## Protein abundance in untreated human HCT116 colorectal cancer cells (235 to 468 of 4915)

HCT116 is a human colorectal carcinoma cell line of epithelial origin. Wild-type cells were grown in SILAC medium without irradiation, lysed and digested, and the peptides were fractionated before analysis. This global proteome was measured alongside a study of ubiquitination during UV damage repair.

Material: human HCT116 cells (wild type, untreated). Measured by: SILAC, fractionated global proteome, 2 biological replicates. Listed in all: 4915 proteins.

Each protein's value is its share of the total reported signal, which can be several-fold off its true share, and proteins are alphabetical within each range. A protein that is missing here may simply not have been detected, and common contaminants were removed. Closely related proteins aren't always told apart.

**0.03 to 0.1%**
Alanine--tRNA ligase, cytoplasmic (AARS1); ATP-binding cassette sub-family E member 1 (ABCE1); Alpha-actinin-1 (ACTN1); Actin-related protein 3 (ACTR3); Adenylosuccinate synthetase isozyme 2 (ADSS2); Activator of 90 kDa heat shock protein ATPase homolog 1 (AHSA1); Delta-1-pyrroline-5-carboxylate synthase (ALDH18A1); THO complex subunit 4 (ALYREF); Acidic leucine-rich nuclear phosphoprotein 32 family member A (ANP32A); Annexin A5 (ANXA5); DNA repair nuclease/redox regulator APEX1 (APEX1); ADP-ribosylation factor 1 (ARF1/ARF3).
Asparagine synthetase [glutamine-hydrolyzing] (ASNS); Bifunctional purine biosynthesis protein ATIC (ATIC); Sodium/potassium-transporting ATPase subunit alpha-1 (ATP1A1); Sarcoplasmic/endoplasmic reticulum calcium ATPase 2 (ATP2A2); Ataxin-2-like protein (ATXN2L); Mitochondrial dicarboxylate carrier (B4DLN1); Barrier-to-autointegration factor (BANF1); BRCA2 and CDKN1A-interacting protein (BCCIP); Ribosome biogenesis protein BOP1 (BOP1); Basigin (BSG); Transcription factor BTF3 (BTF3); Calcyclin-binding protein (CACYBP).
Multifunctional protein CAD (CAD); Calmodulin-3 (CALM3/CALM2/CALM1); Cullin-associated NEDD8-dissociated protein 1 (CAND1); Calpain-2 catalytic subunit (CAPN2); Calpain small subunit 1 (CAPNS1); Caprin-1 (CAPRIN1); F-actin-capping protein subunit alpha-1 (CAPZA1); F-actin-capping protein subunit beta (CAPZB); Chromobox protein homolog 3 (CBX3); Hsp90 co-chaperone Cdc37 (CDC37); Cyclin-dependent kinase 1 (CDK1); Chromodomain-helicase-DNA-binding protein 4 (CHD4).
Cysteine and histidine-rich domain-containing protein 1 (CHORDC1); Coatomer subunit beta (COPB1); Copine-3 (CPNE3); Citrate synthase, mitochondrial (CS); Cold shock domain-containing protein E1 (CSDE1); Casein kinase II subunit alpha (CSNK2A1/CSNK2A3); Cystatin-B (CSTB); Aspartate--tRNA ligase, cytoplasmic (DARS1); Drebrin (DBN1); Probable ATP-dependent RNA helicase DDX6 (DDX6); ATP-dependent RNA helicase DHX15 (DHX15); DnaJ homolog subfamily B member 1 (DNAJB1).
116 kDa U5 small nuclear ribonucleoprotein component (EFTUD2); Eukaryotic translation initiation factor 2 subunit 1 (EIF2S1); Eukaryotic translation initiation factor 2 subunit 2 (EIF2S2); Eukaryotic translation initiation factor 2 subunit 3 (EIF2S3/EIF2S3B); Eukaryotic translation initiation factor 3 subunit D (EIF3D); Eukaryotic translation initiation factor 3 subunit E (EIF3E); Eukaryotic translation initiation factor 3 subunit F (EIF3F); Eukaryotic translation initiation factor 3 subunit G (EIF3G); Eukaryotic translation initiation factor 3 subunit I (EIF3I); Eukaryotic translation initiation factor 3 subunit L (EIF3L); Eukaryotic translation initiation factor 3 subunit M (EIF3M); Eukaryotic translation initiation factor 4B (EIF4B).
Eukaryotic translation initiation factor 4 gamma 2 (EIF4G2); Eukaryotic translation initiation factor 4H (EIF4H); Eukaryotic translation initiation factor 5B (EIF5B); Epithelial cell adhesion molecule (EPCAM); Enhancer of rudimentary homolog (ERH); S-formylglutathione hydrolase (ESD); rRNA 2'-O-methyltransferase fibrillarin (FBL); Flap endonuclease 1 (FEN1); Filamin-C (FLNC); Far upstream element-binding protein 1 (FUBP1); RNA-binding protein FUS (FUS); Glycine--tRNA ligase (GARS1).
Rab GDP dissociation inhibitor beta (GDI2); Glutamate dehydrogenase 1, mitochondrial (GLUD1); Aspartate aminotransferase, cytoplasmic (GOT1); Aspartate aminotransferase, mitochondrial (GOT2); Histone H2A.V (H2AZ2/H2AZ1); Histone H3.1 (H3C1/H3-4/H3-5); Hepatoma-derived growth factor (HDGF); High mobility group protein B2 (HMGB2); Heterogeneous nuclear ribonucleoprotein D-like (HNRNPDL); Heterogeneous nuclear ribonucleoprotein R (HNRNPR); Putative heat shock protein HSP 90-beta 2 (HSP90AB2P); Hypoxia up-regulated protein 1 (HYOU1).
Isoleucine--tRNA ligase, cytoplasmic (IARS1); Interleukin enhancer-binding factor 2 (ILF2); MICOS complex subunit MIC60 (IMMT); Integrin beta-1 (ITGB1); Lysine--tRNA ligase (KARS1); Kinesin-1 heavy chain (KIF5B); Lamin-B1 (LMNB1); Lamin-B2 (LMNB2); Leukotriene A-4 hydrolase (LTA4H); Core histone macro-H2A.1 (MACROH2A1); Methionine--tRNA ligase, cytoplasmic (MARS1); S-adenosylmethionine synthase isoform type-2 (MAT2A).
DNA replication licensing factor MCM2 (MCM2); DNA replication licensing factor MCM3 (MCM3); DNA replication licensing factor MCM4 (MCM4); DNA replication licensing factor MCM5 (MCM5); DNA replication licensing factor MCM6 (MCM6); DNA replication licensing factor MCM7 (MCM7); Malate dehydrogenase, cytoplasmic (MDH1); Exosome RNA helicase MTR4 (MTREX); Myosin regulatory light chain 12A (MYL12A/MYL12B); Myosin light polypeptide 6 (MYL6); Myoferlin (MYOF); N-alpha-acetyltransferase 15, NatA auxiliary subunit (NAA15).
Nascent polypeptide-associated complex subunit alpha, muscle-specific form (NACA); Asparagine--tRNA ligase, cytoplasmic (NARS1); Nuclear autoantigenic sperm protein (NASP); Na(+)/H(+) exchange regulatory cofactor NHE-RF1 (NHERF1); Nucleolar and coiled-body phosphoprotein 1 (NOLC1); 28S rRNA (cytosine(4447)-C(5))-methyltransferase (NOP2); Nucleolar protein 56 (NOP56); Puromycin-sensitive aminopeptidase (NPEPPS); Nuclear migration protein nudC (NUDC); Nuclear mitotic apparatus protein 1 (NUMA1); Nuclear pore complex protein Nup93 (NUP93); Ornithine aminotransferase, mitochondrial (OAT).
Obg-like ATPase 1 (OLA1); Programmed cell death 6-interacting protein (PDCD6IP); Protein disulfide-isomerase A6 (PDIA6); Phosphatidylethanolamine-binding protein 1 (PEBP1); 6-phosphogluconate dehydrogenase, decarboxylating (PGD); D-3-phosphoglycerate dehydrogenase (PHGDH); Purine nucleoside phosphorylase (PNP); Peptidyl-prolyl cis-trans isomerase B (PPIB); Protein phosphatase 1G (PPM1G); Serine/threonine-protein phosphatase PP1-alpha catalytic subunit (PPP1CA); Serine/threonine-protein phosphatase 2A catalytic subunit alpha isoform (PPP2CA); Peroxiredoxin-2 (PRDX2).
Glucosidase 2 subunit beta (PRKCSH); Protein arginine N-methyltransferase 1 (PRMT1); Pre-mRNA-processing factor 19 (PRPF19); Prosaposin (PSAP); Proteasome subunit alpha type-1 (PSMA1); Proteasome subunit alpha type-5 (PSMA5); Proteasome subunit alpha type-7 (PSMA7); 26S proteasome regulatory subunit 4 (PSMC1); 26S proteasome regulatory subunit 6A (PSMC3); 26S proteasome regulatory subunit 8 (PSMC5); 26S proteasome non-ATPase regulatory subunit 1 (PSMD1); 26S proteasome non-ATPase regulatory subunit 11 (PSMD11).
Glycogen phosphorylase, liver form (PYGL); Glutamine--tRNA ligase (QARS1); Ras-related protein Rab-1A (RAB1A); Ras-related protein Rab-7a (RAB7A); UV excision repair protein RAD23 homolog B (RAD23B); E3 SUMO-protein ligase RanBP2 (RANBP2); Ran GTPase-activating protein 1 (RANGAP1); Arginine--tRNA ligase, cytoplasmic (RARS1); Histone-binding protein RBBP4 (RBBP4); RNA-binding motif protein, X chromosome (RBMX); Regulator of chromosome condensation (RCC1); Transforming protein RhoA (RHOA).
Ribonuclease inhibitor (RNH1); Large ribosomal subunit protein uL5 (RPL11); Large ribosomal subunit protein uL13 (RPL13A); Large ribosomal subunit protein eL14 (RPL14); Large ribosomal subunit protein eL19 (RPL19); Large ribosomal subunit protein eL21 (RPL21); Large ribosomal subunit protein eL22 (RPL22); Large ribosomal subunit protein uL23 (RPL23A); Large ribosomal subunit protein eL24 (RPL24); Large ribosomal subunit protein uL24 (RPL26); Large ribosomal subunit protein eL27 (RPL27); Large ribosomal subunit protein uL15 (RPL27A).
Large ribosomal subunit protein eL30 (RPL30); Large ribosomal subunit protein eL31 (RPL31); Large ribosomal subunit protein eL36 (RPL36); Large ribosomal subunit protein uL6 (RPL9); Dolichyl-diphosphooligosaccharide--protein glycosyltransferase subunit 1 (RPN1); Dolichyl-diphosphooligosaccharide--protein glycosyltransferase subunit 2 (RPN2); Small ribosomal subunit protein uS17 (RPS11); Small ribosomal subunit protein uS11 (RPS14); Small ribosomal subunit protein uS19 (RPS15); Small ribosomal subunit protein uS8 (RPS15A); Small ribosomal subunit protein uS9 (RPS16); Small ribosomal subunit protein eS19 (RPS19).
Small ribosomal subunit protein uS10 (RPS20); Small ribosomal subunit protein eS21 (RPS21); Small ribosomal subunit protein eS25 (RPS25); Small ribosomal subunit protein eS28 (RPS28); Small ribosomal subunit protein eS6 (RPS6); Ribosomal L1 domain-containing protein 1 (RSL1D1); Reticulon-4 (RTN4); RuvB-like 2 (RUVBL2); Scaffold attachment factor B1 (SAFB); Septin-9 (SEPTIN9); Serpin H1 (SERPINH1); Splicing factor 3A subunit 1 (SF3A1).
Splicing factor 3B subunit 3 (SF3B3); S-phase kinase-associated protein 1 (SKP1); Solute carrier family 25 member 3 (SLC25A3); Amino acid transporter heavy chain SLC3A2 (SLC3A2); Staphylococcal nuclease domain-containing protein 1 (SND1); U1 small nuclear ribonucleoprotein 70 kDa (SNRNP70); Spectrin alpha chain, non-erythrocytic 1 (SPTAN1); Spectrin beta chain, non-erythrocytic 1 (SPTBN1); Serine/arginine repetitive matrix protein 2 (SRRM2); Serine/arginine-rich splicing factor 1 (SRSF1); Serine/arginine-rich splicing factor 3 (SRSF3); Lupus La protein (SSB).
FACT complex subunit SSRP1 (SSRP1); Hsc70-interacting protein (ST13/ST13P5); Serine-threonine kinase receptor-associated protein (STRAP); FACT complex subunit SPT16 (SUPT16H); Transaldolase (TALDO1); Threonine--tRNA ligase 1, cytoplasmic (TARS1); Transferrin receptor protein 1 (TFRC); Talin-1 (TLN1); Lamina-associated polypeptide 2, isoform alpha (TMPO); Transportin-1 (TNPO1); Tumor protein D54 (TPD52L2); Tropomyosin alpha-4 chain (TPM4).
Nucleoprotein TPR (TPR); E3 ubiquitin-protein ligase TRIM4 (TRIM4); Multifunctional methyltransferase subunit TRM112-like protein (TRMT112); Tubulin alpha-1C chain (TUBA1C); Thioredoxin reductase 1, cytoplasmic (TXNRD1); Splicing factor U2AF 65 kDa subunit (U2AF2); Ubiquitin-associated protein 2-like (UBAP2L); Ubiquitin-conjugating enzyme E2 N (UBE2N); Ubiquitin carboxyl-terminal hydrolase 5 (USP5); Valine--tRNA ligase (VARS1); Vinculin (VCL); Non-selective voltage-gated ion channel VDAC2 (VDAC2).
WD repeat-containing protein 1 (WDR1); Exportin-1 (XPO1); Tyrosine--tRNA ligase, cytoplasmic (YARS1); Y-box-binding protein 3 (YBX3); 14-3-3 protein beta/alpha (YWHAB); 14-3-3 protein gamma (YWHAG).